**Proteins in serum-free conditioned medium of parental human RPE-1 cells**

Confluent parental RPE-1 cells, a telomerase-immortalized human retinal pigment epithelial line, were cultured in serum-free medium, and the medium was collected, filtered and concentrated. Proteins were labelled by reductive dimethylation as part of an N-terminomics workflow. This is the unenriched (pre-TAILS) digest, which reflects the overall protein content of the medium.

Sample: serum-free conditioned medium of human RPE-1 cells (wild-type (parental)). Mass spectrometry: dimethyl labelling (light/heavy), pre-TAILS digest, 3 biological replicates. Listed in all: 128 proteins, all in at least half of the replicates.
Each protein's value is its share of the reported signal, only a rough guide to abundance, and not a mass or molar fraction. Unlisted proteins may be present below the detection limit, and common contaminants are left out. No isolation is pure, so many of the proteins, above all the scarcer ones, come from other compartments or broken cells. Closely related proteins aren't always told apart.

rank	gene name	accession	protein	share (%)	found in	usual location
1	VIM	P08670	Vimentin	14	3/3	cytoplasm and cytoskeleton
2	LGALS1	P09382	Galectin-1	9.9	3/3	secreted and extracellular space
3	FN1	P02751	Fibronectin	7.6	3/3	secreted and extracellular space
4	PSAP	P07602	Prosaposin	6.1	3/3	lysosome and secreted
5	ACTB	P60709	Actin, cytoplasmic 1	5.1	3/3	cytoplasm and cytoskeleton
6	TPM3	P06753	Tropomyosin alpha-3 chain	4.7	3/3	cytoplasm and cytoskeleton
7	CFL1	P23528	Cofilin-1	4.2	3/3	nucleus and cytoplasm
8	YWHAZ	P63104	14-3-3 protein zeta/delta	3.3	3/3	cytoplasm and melanosome
9	EEF1A1	P68104	Elongation factor 1-alpha 1	3.2	3/3	cytoplasm and nucleus
10	HNRNPA1	P09651	Heterogeneous nuclear ribonucleoprotein A1	2.4	3/3	nucleus and cytoplasm
11	SERPINE1	P05121	Plasminogen activator inhibitor 1	2.3	3/3	secreted
12	ACTN4	O43707	Alpha-actinin-4	2	3/3	nucleus and cytoplasm
13	TPM4	P67936	Tropomyosin alpha-4 chain	1.6	3/3	cytoplasm and cytoskeleton
14	THBS1	P07996	Thrombospondin-1	1.5	3/3	secreted and cell surface
15	MYH9	P35579	Myosin-9	1.4	3/3	cytoplasm and cytoskeleton
16	H4C1	P62805	Histone H4	1.4	3/3	nucleus and chromosome
17	PKM	P14618	Pyruvate kinase PKM	1.3	3/3	cytoplasm and nucleus
18	MMP2	P08253	72 kDa type IV collagenase	1.2	3/3	secreted and extracellular space
19	MSN	P26038	Moesin	1.1	3/3	cell membrane and cytoplasm
20	UBE2V1	Q13404	Ubiquitin-conjugating enzyme E2 variant 1	1.1	3/3	nucleus
21	TPI1	P60174	Triosephosphate isomerase	1.1	3/3	cytoplasm
22	FBN1	P35555	Fibrillin-1	1	3/3	secreted and extracellular space
23	COTL1	Q14019	Coactosin-like protein	0.83	3/3	cytoplasm and cytoskeleton
24	EEF2	P13639	Elongation factor 2	0.79	3/3	cytoplasm and nucleus
25	PPIA	P62937	Peptidyl-prolyl cis-trans isomerase A	0.76	3/3	cytoplasm and secreted
26	PGAM1	P18669	Phosphoglycerate mutase 1	0.72	3/3	
27	FKBP1A	P62942	Peptidyl-prolyl cis-trans isomerase FKBP1A	0.69	3/3	cytoplasm and cytosol
28	YWHAQ	P27348	14-3-3 protein theta	0.68	3/3	cytoplasm
29	ACTN1	P12814	Alpha-actinin-1	0.63	3/3	cytoplasm and cytoskeleton
30	LMNA	P02545	Prelamin-A/C	0.62	3/3	nucleus and nucleoplasm
31	YWHAB	P31946	14-3-3 protein beta/alpha	0.6	3/3	cytoplasm and melanosome
32	SFRP1	Q8N474	Secreted frizzled-related protein 1	0.58	3/3	secreted
33	CTSD	P07339	Cathepsin D	0.58	3/3	lysosome and melanosome
34	VCP	P55072	Transitional endoplasmic reticulum ATPase	0.55	3/3	cytoplasm and cytosol
35	IGFBP7	Q16270	Insulin-like growth factor-binding protein 7	0.52	3/3	secreted
36	HTRA1	Q92743	Serine protease HTRA1	0.51	3/3	cell membrane and secreted
37	ANXA2	P07355	Annexin A2	0.51	3/3	secreted and extracellular space
38	SET	Q01105	Protein SET	0.45	3/3	cytoplasm and cytosol
39	STC2	O76061	Stanniocalcin-2	0.45	3/3	secreted
40	FLNA	P21333	Filamin-A	0.42	3/3	cytoplasm and cell cortex
41	HSPB1	P04792	Heat shock protein beta-1	0.41	3/3	cytoplasm and nucleus
42	KRT18	P05783	Keratin, type I cytoskeletal 18	0.41	3/3	nucleus and cytoplasm
43	EEF1G	P26641	Elongation factor 1-gamma	0.39	3/3	
44	APP	P05067	Amyloid-beta precursor protein	0.38	3/3	cell membrane and membrane
45	VCL	P18206	Vinculin	0.33	3/3	cell membrane and cell junction
46	HSPA8	P11142	Heat shock cognate 71 kDa protein	0.33	3/3	cytoplasm and melanosome
47	ASAH1	Q13510	Acid ceramidase	0.31	3/3	lysosome and secreted
48	TXNL1	O43396	Thioredoxin-like protein 1	0.31	3/3	cytoplasm and nucleus
49	TKT	P29401	Transketolase	0.31	3/3	
50	ECHS1	P30084	Enoyl-CoA hydratase, mitochondrial	0.28	3/3	mitochondrion
51	TPM1	P09493	Tropomyosin alpha-1 chain	0.26	3/3	cytoplasm and cytoskeleton
52	YWHAE	P62258	14-3-3 protein epsilon	0.26	3/3	nucleus and cytoplasm
53	PCMT1	P22061	Protein-L-isoaspartate(D-aspartate) O-methyltransferase	0.25	3/3	cytoplasm and cytosol
54	IGFBP3	P17936	Insulin-like growth factor-binding protein 3	0.23	3/3	secreted and nucleus
55	LMNB1	P20700	Lamin-B1	0.22	3/3	nucleus
56	PTBP1	P26599	Polypyrimidine tract-binding protein 1	0.21	3/3	nucleus
57	CNN2	Q99439	Calponin-2	0.21	3/3	
58	LMNB2	Q03252	Lamin-B2	0.19	3/3	nucleus
59	TGFBI	Q15582	Transforming growth factor-beta-induced protein ig-h3	0.18	3/3	secreted and extracellular space
60	ARHGDIA	P52565	Rho GDP-dissociation inhibitor 1	0.17	3/3	cytoplasm
61	CORO1C	Q9ULV4	Coronin-1C	0.17	3/3	cell membrane and cell projection
62	EDIL3	O43854	EGF-like repeat and discoidin I-like domain-containing protein 3	0.16	3/3	secreted
63	ACTG1	P63261	Actin, cytoplasmic 2	0.16	3/3	cytoplasm and cytoskeleton
64	IL6	P05231	Interleukin-6	0.16	3/3	secreted
65	HNRNPR	O43390	Heterogeneous nuclear ribonucleoprotein R	0.15	3/3	nucleus and microsome
66	MDH1	P40925	Malate dehydrogenase, cytoplasmic	0.15	3/3	cytoplasm and cytosol
67	STIP1	P31948	Stress-induced-phosphoprotein 1	0.15	3/3	cytoplasm and nucleus
68	SPARC	P09486	SPARC	0.15	3/3	secreted and extracellular space
69	SERPINE2	P07093	Glia-derived nexin	0.15	3/3	secreted and extracellular space
70	GAPDH	P04406	Glyceraldehyde-3-phosphate dehydrogenase	0.14	3/3	cytoplasm and cytosol
71	CST3	P01034	Cystatin-C	0.14	3/3	secreted
72	HSPA1B	P0DMV9	Heat shock 70 kDa protein 1B	0.13	3/3	cytoplasm and cytoskeleton
73	PDIA3	P30101	Protein disulfide-isomerase A3	0.13	3/3	endoplasmic reticulum and melanosome
74	HSP90AB1	P08238	Heat shock protein HSP 90-beta	0.13	3/3	cytoplasm and melanosome
75	TIMP2	P16035	Metalloproteinase inhibitor 2	0.13	3/3	secreted
76	DSTN	P60981	Destrin	0.13	3/3	
77	HEXA	P06865	Beta-hexosaminidase subunit alpha	0.12	3/3	lysosome
78	ATP6V1A	P38606	V-type proton ATPase catalytic subunit A	0.12	3/3	cytoplasm and cytosol
79	CAPZB	P47756	F-actin-capping protein subunit beta	0.12	3/3	cytoplasm and cytoskeleton
80	TGFB2	P61812	Transforming growth factor beta-2 proprotein	0.11	3/3	secreted and extracellular space
81	CLTC	Q00610	Clathrin heavy chain 1	0.11	3/3	cytoplasmic vesicle membrane and membrane
82	EFEMP2	O95967	EGF-containing fibulin-like extracellular matrix protein 2	0.11	3/3	secreted and extracellular space
83	PCDHGC3	Q9UN70	Protocadherin gamma-C3	0.11	3/3	cell membrane
84	TUBB	P07437	Tubulin beta chain	0.11	3/3	cytoplasm and cytoskeleton
85	PSMA1	P25786	Proteasome subunit alpha type-1	0.11	3/3	cytoplasm and nucleus
86	HNRNPA2B1	P22626	Heterogeneous nuclear ribonucleoproteins A2/B1	0.098	3/3	nucleus and nucleoplasm
87	GALNT10	Q86SR1	Polypeptide N-acetylgalactosaminyltransferase 10	0.092	2/3	Golgi
88	CAPN2	P17655	Calpain-2 catalytic subunit	0.09	3/3	cytoplasm and cell membrane
89	ACOT1	Q86TX2	Acyl-coenzyme A thioesterase 1	0.089	3/3	cytoplasm and cytosol
90	GAS6	Q14393	Growth arrest-specific protein 6	0.087	3/3	secreted
91	ENO1	P06733	Alpha-enolase	0.087	3/3	cytoplasm and cell membrane
92	EIF4A1	P60842	Eukaryotic initiation factor 4A-I	0.085	3/3	cytoplasm and perinuclear region
93	HSPA9	P38646	Stress-70 protein, mitochondrial	0.085	3/3	mitochondrion and nucleus
94	RPS21	P63220	Small ribosomal subunit protein eS21	0.076	3/3	cytoplasm and cytosol
95	C3	P01024	Complement C3	0.074	3/3	secreted and cell surface
96	HLA-C	P10321	HLA class I histocompatibility antigen, C alpha chain	0.072	3/3	cell membrane and endoplasmic reticulum
97	TIMP1	P01033	Metalloproteinase inhibitor 1	0.066	3/3	secreted
98	PRDX2	P32119	Peroxiredoxin-2	0.066	3/3	cytoplasm
99	PAFAH1B3	Q15102	Platelet-activating factor acetylhydrolase IB subunit alpha1	0.065	3/3	cytoplasm
100	CFH	P08603	Complement factor H	0.065	3/3	secreted
101	TAGLN2	P37802	Transgelin-2	0.065	3/3	
102	PXDN	Q92626	Peroxidasin homolog	0.064	3/3	secreted and extracellular space
103	OXSR1	O95747	Serine/threonine-protein kinase OSR1	0.062	3/3	cytoplasm
104	TALDO1	P37837	Transaldolase	0.062	3/3	nucleus and cytoplasm
105	RPS3	P23396	Small ribosomal subunit protein uS3	0.06	3/3	cytoplasm and nucleus
106	AK1	P00568	Adenylate kinase isoenzyme 1	0.056	2/3	cytoplasm
107	TSN	Q15631	Translin	0.055	3/3	cytoplasm and nucleus
108	HSP90AA1	P07900	Heat shock protein HSP 90-alpha	0.054	3/3	nucleus and cytoplasm
109	PDIA6	Q15084	Protein disulfide-isomerase A6	0.045	3/3	endoplasmic reticulum and cell membrane
110	ANXA5	P08758	Annexin A5	0.044	2/3	
111	SNX12	Q9UMY4	Sorting nexin-12	0.043	3/3	membrane
112	PLEC	Q15149	Plectin	0.042	3/3	cytoplasm and cytoskeleton
113	CBX3	Q13185	Chromobox protein homolog 3	0.042	3/3	nucleus
114	SH3BGRL	O75368	Adapter SH3BGRL	0.042	2/3	cytoplasm and cytosol
115	ECM1	Q16610	Extracellular matrix protein 1	0.037	3/3	secreted and extracellular space
116	ILF2	Q12905	Interleukin enhancer-binding factor 2	0.035	3/3	nucleus and nucleolus
117	LAMC1	P11047	Laminin subunit gamma-1	0.035	3/3	secreted and extracellular space
118	MYOF	Q9NZM1	Myoferlin	0.029	3/3	cell membrane and nucleus
119	GNPTG	Q9UJJ9	N-acetylglucosamine-1-phosphotransferase subunit gamma	0.028	2/3	secreted and Golgi
120	FDPS	P14324	Farnesyl pyrophosphate synthase	0.027	3/3	cytoplasm
121	KPNB1	Q14974	Importin subunit beta-1	0.024	3/3	cytoplasm and nucleus
122	MYL6	P60660	Myosin light polypeptide 6	0.023	3/3	
123	SNED1	Q8TER0	Sushi, nidogen and EGF-like domain-containing protein 1	0.022	3/3	secreted and extracellular space
124	EFEMP1	Q12805	EGF-containing fibulin-like extracellular matrix protein 1	0.021	3/3	secreted and extracellular space
125	EZR	P15311	Ezrin	0.017	3/3	apical cell membrane and cell projection
126	CSTB	P04080	Cystatin-B	0.016	2/3	cytoplasm and nucleus
127	HNRNPH1	P31943	Heterogeneous nuclear ribonucleoprotein H	0.016	2/3	nucleus and nucleoplasm
128	HMGA2	P52926	High mobility group protein HMGI-C	0.016	3/3	nucleus

Secreted proteins are prominent, among them fibronectin, prosaposin, plasminogen activator inhibitor 1, thrombospondin-1, fibrillin-1 and the gelatinase MMP2, together with its partner inhibitor TIMP2. Abundant intracellular proteins such as vimentin, actin and cofilin also rank high. These most likely enter the medium through cell turnover or leakage from the cells. The replicates are separate cultures of one cell line, not independent biological sources.